**TG 16:0_20:4_22:6**

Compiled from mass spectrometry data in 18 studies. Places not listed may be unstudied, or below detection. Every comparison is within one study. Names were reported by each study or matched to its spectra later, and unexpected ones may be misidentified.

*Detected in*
  liver (Mus musculus)  3 studies
  brain (Mus musculus)  2 studies
  basal ganglia (Mus musculus)  2 studies
  cerebellum (Mus musculus)  2 studies
  cerebral cortex (Mus musculus)  2 studies
  hippocampus (Mus musculus)  2 studies
  hypothalamus (Mus musculus)  2 studies
  medulla (Mus musculus)  2 studies
  midbrain (Mus musculus)  2 studies
  olfactory bulb (Mus musculus)  2 studies
  pons (Mus musculus)  2 studies
  thalamus (Mus musculus)  2 studies
  blood plasma (Mus musculus)  2 studies
  skeletal muscle (Danio rerio)  1 study
  blood plasma (Homo sapiens)  1 study
  blood serum (Homo sapiens)  1 study
  HCT116 spheroids (Homo sapiens)  1 study
  HT-29 spheroids (Homo sapiens)  1 study
  U2OS cells (Homo sapiens)  1 study
  dorsolateral prefrontal cortex (Homo sapiens)  1 study
  testis (Mus musculus)  1 study
  retina (Mus musculus)  1 study
  lung airways (Mus musculus)  1 study
  heart (Mus musculus)  1 study
  liver tumor (Mus musculus)  1 study
  bone marrow-derived macrophages (Mus musculus)  1 study
  blood plasma (Rattus norvegicus)  1 study

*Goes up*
  blood plasma of male C57BL/6 mice | high-fat diet for 10 weeks vs chow diet, both in adult mice | 1.5x (n=10)
  blood plasma of rats fed a high-fat diet vs blood plasma of rats fed a low-fat control diet | high-fat diet vs low-fat control diet, before meal | 1.6x (n=10)
  human HCT 116 colorectal cancer spheroids | cerulenin (IC50, 48 h) vs control | 1.7x (n=5)
  human U2OS osteosarcoma cells expressing Dmr-PERK | dimerizer (8 h) vs untreated | 2.2x (n=3)
  human U2OS osteosarcoma cells expressing Dmr-PERK | dimerizer (24 h) vs untreated | 3.8x (n=3)

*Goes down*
  blood plasma of rats fed a high-fat diet | after meal vs before meal, high-fat diet | 3.4x (n=10)
  testis of 8-10 week old male C57BL/6J mice | Fads2 knockout vs wild type | 15x (n=3)

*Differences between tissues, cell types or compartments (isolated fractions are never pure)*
  brain regions of 92-week-old wild-type C57BL/6N mice | cerebellum vs cerebral cortex | 2.2x lower (n=16)